**Protein abundance in human SK-MEL-2 melanoma cells carrying a control guide RNA (1 to 504 of 6558)**

SK-MEL-2 is a human melanoma cell line that lacks CDS1 expression and depends on its paralog CDS2 for survival. These cells carried a non-targeting control guide RNA and were the reference for CRISPR knockout of CDS2. CDS2 makes CDP-diacylglycerol, the precursor of phosphatidylinositol.

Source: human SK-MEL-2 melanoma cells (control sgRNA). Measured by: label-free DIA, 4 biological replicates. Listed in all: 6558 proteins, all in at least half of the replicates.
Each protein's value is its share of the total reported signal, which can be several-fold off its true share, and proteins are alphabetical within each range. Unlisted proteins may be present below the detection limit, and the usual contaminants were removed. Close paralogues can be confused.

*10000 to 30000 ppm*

* ACTB
* H2AX
* H4C1
* PPIA
* VIM

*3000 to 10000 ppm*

* ALDOA
* ANXA2
* ANXA5
* EEF1A1/EEF1A1P5
* EEF2
* ENO1
* GAPDH
* GSTO1
* H3-3A
* HNRNPA2B1
* HSP90AA1/HSP90AB1
* HSP90AB1
* HSPA8
* HSPD1
* HSPE1
* LDHA
* LDHB
* LGALS1
* NME1/NME2
* NPM1
* PKM
* PRDX1
* RPS27A/UBA52
* TUBA1C
* YWHAZ

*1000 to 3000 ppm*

* AHCY
* ARF3/ARF1
* ARHGDIA
* ATG13
* ATP1A1
* ATP5F1A
* ATP5F1B
* CALM1/CALM2/CALM3
* CALR
* CALU
* CANX
* CCT2
* CCT4
* CCT8
* CDC37
* CFL1
* CTSD
* CTTN
* DDT
* ECPAS
* EEF1D
* EIF5A
* EIF6
* FAU
* FBL
* FKBP1A
* FLNA
* GDI2
* GPI
* H1-5
* H2AC21
* H2AZ1/H2AZ2
* HINT1
* HNRNPA1
* HNRNPC
* HNRNPD
* HNRNPU
* HSP90B1
* HSPA4
* HSPA5
* HSPA9
* LGALS3
* LMNA/LMNB1/LMNB2
* MDH1
* MDH2
* MED12
* MIF
* NACA
* NCL
* NME2P1
* NONO
* PA2G4
* PABPC1
* PCBP1
* PCBP3/PCBP1/PCBP2
* PCNA
* PDIA3
* PFN1
* PGK1
* PHB1
* PIK3C3
* PPIB
* PRDX3
* PRDX6
* PRKCSH
* RAB35
* RAB7A
* RACK1
* RAN
* RPL10
* RPL10A
* RPL12
* RPL13
* RPL13A
* RPL14
* RPL15
* RPL17
* RPL18
* RPL19
* RPL22
* RPL23
* RPL23A
* RPL24
* RPL26/RPL26L1
* RPL27A
* RPL29
* RPL3
* RPL30
* RPL31
* RPL34
* RPL36A
* RPL4
* RPL5
* RPL6
* RPL7
* RPL7A
* RPL8
* RPLP0
* RPS11
* RPS13
* RPS14
* RPS15A
* RPS18
* RPS19
* RPS2
* RPS25
* RPS26/RPS26P11
* RPS28
* RPS3
* RPS3A
* RPS4X
* RPS6
* RPS8
* RPS9
* RPSA
* S100A6
* SET
* SLC25A3
* SLC25A5
* STIP1
* TAB1
* TALDO1
* TFRC
* TPI1
* TUBA3C/TUBA3D/TUBA1B/…
* TUBB
* TUFM
* TXN
* UBE2N
* UQCRFS1
* VAT1
* VDAC1
* VDAC2
* XRCC6
* YWHAB
* YWHAE
* YWHAQ

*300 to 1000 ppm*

* AARS1
* ABCE1
* ABHD14B
* ACAT1
* ACLY
* ACO2
* ACOT7
* ACTN1
* ACTN4
* ACTR2
* ACTR3
* AHNAK
* AHSA1
* AK2
* AKR1B1
* ALDOC
* ANP32A
* ANP32B
* ANXA1
* APEH
* APEX1
* APMAP
* APRT
* ARF4
* ARPC2
* ARPC3
* ARPC4
* ARPC5L
* ATIC
* ATOX1
* ATP5F1D
* ATP5MG
* ATP5PB
* ATP5PD
* ATP5PO
* ATP6V1B2
* BOLA2
* BSG
* BTF3
* BUB3
* CACYBP
* CAPZA1
* CAPZB
* CARHSP1
* CBR1
* CBX3
* CCT3
* CCT5
* CCT6A
* CCT7
* CD63
* CLIC1
* CLTA
* CLTC
* CNDP2
* CNN3/CNN2
* CNTNAP4
* COMT
* COPA
* CORO1C
* COTL1
* COX4I1
* COX5B
* COX6C
* CREBZF
* CS
* CSE1L
* CSTB
* CSTF1
* CTSB
* CYCS
* DCAF1
* DDOST
* DDX17
* DDX21
* DDX39B
* DDX5
* DHX15
* DHX9
* DLST
* DSTN
* DYNC1H1
* EEF1B2
* EIF2S1
* EIF2S2
* EIF2S3
* EIF3C
* EIF3E
* EIF3G
* EIF3I
* EIF3K
* EIF4A1
* EIF4A3
* EIF4B
* EIF4G1
* EIF4H
* ERP29
* ETF1
* ETFB
* EWSR1
* EZR
* FABP5
* FASN
* FEN1
* FH
* FKBP2
* FKBP4
* FKBPL
* FUBP1
* FUS/TAF15
* G3BP1
* GALE
* GART
* GLO1
* GLRX3
* GLS2
* GLUD1
* GMPS
* GNA13
* GNAI2/GNAI3
* GNAI3
* GNB1/GNB2
* GOT2
* GPNMB
* GRSF1
* GSN
* GYG1
* H3-7
* HARS1/HARS2
* HDGF
* HEXB
* HMGA1
* HMGB1
* HMGB2
* HNRNPA0
* HNRNPDL
* HNRNPF
* HNRNPH3
* HNRNPL
* HNRNPM
* HNRNPR/SYNCRIP
* HSPA1A/HSPA1B
* HSPA1L
* HSPA2
* HSPB1
* IGF2BP2
* ILF3
* IMMT
* IMPDH2
* IPO7
* KHDRBS1
* KHSRP
* KPNB1
* LARS1
* LMNB1
* LMNB2
* LONP1
* LRPPRC
* LRRC59
* LTA4H
* MACROH2A1/MACROH2A2
* MAGOH/MAGOHB
* MAN2C1
* MAP4
* MAPRE1
* MARCKS
* MARS1
* MATR3
* MCAM
* MRPL12
* MSN
* MT-CO2
* MT2A/MT1G/MT1X
* MTHFD1
* MYG1
* MYH10
* MYH9
* MYL12B/MYL12A
* MYL6
* NAA10
* NAP1L1/NAP1L4
* NARS1
* NASP
* NDE1
* NEDD8
* NFRKB
* NME2
* NOP56
* NOP58
* NQO1
* NT5C3A
* NUDC
* OAT
* OLA1
* P4HB
* PAICS
* PARK7
* PARP1
* PCBP2
* PCMT1
* PDIA6
* PEBP1
* PFKP
* PFN2
* PGAM1
* PGD
* PHB2
* PHGDH
* PIAS4
* PLEC
* POLD1
* POP1
* POTEE
* PPP1CC/PPP1CA/PPP1CB
* PPP2R1A
* PRDX5
* PRKDC
* PRPF6
* PSAT1
* PSMA1
* PSMA3
* PSMA4
* PSMA5
* PSMA6
* PSMA7
* PSMB1
* PSMB2
* PSMB6
* PSMB7
* PSMC1
* PSMD13
* PSME1
* PSME3
* PTBP1
* PTBP3/PTBP1
* PTGES3
* PTMA
* PYGB
* RAB1A
* RAB2A/RAB2B
* RAB5A/RAB5C/RAB5B
* RAB5C
* RAD23A/RAD23B
* RAD23B
* RALY
* RALYL
* RANBP1
* RANGAP1
* RAP1B/RAP1A
* RARS1
* RBBP4/RBBP7
* RBM28
* RBMX/RBMXL1
* RHOA
* RNH1
* RPL18A
* RPL21
* RPL27
* RPL32
* RPL35
* RPL35A
* RPL36
* RPL38
* RPL9
* RPLP2
* RPN1
* RPN2
* RPS10
* RPS12
* RPS15
* RPS16
* RPS17
* RPS20
* RPS21
* RPS23
* RPS27/RPS27L
* RPS5
* RPS7
* RRP1
* RSL1D1
* RUVBL1
* RUVBL2
* S100A11
* SEC22B
* SEC61A1
* SEPTIN9
* SERBP1
* SFPQ
* SHMT2
* SND1
* SNRPA1
* SNRPD2
* SNRPF
* SNRPGP15/SNRPG
* SNU13
* SOD1
* SORT1
* SRM
* SRP9
* SRSF1
* SRSF3
* SRSF6
* SRSF7
* SSBP1
* SSRP1
* STMN1
* STOML2
* STXBP6
* SUMO3/SUMO2
* SURF4
* SYNCRIP
* TAF15
* TBCA
* TCOF1
* TCP1
* THOP1
* TMEM109
* TMX1
* TPD52L2
* TPM3
* TPM4
* TRAP1
* TRIM28
* TUBB4B
* TXNDC17
* UBE2D3/UBE2D2
* UBE2I
* UBE2M
* UBE2V1/UBE2V2
* VARS1
* VCP
* VPS26B
* WDR1
* XPNPEP3
* XRCC5
* YBX1
* YWHAG

Vimentin is the most abundant protein, as is usual for melanoma cells. The skeletal muscle actin listed here probably reflects peptides shared among actin isoforms rather than genuine muscle actin.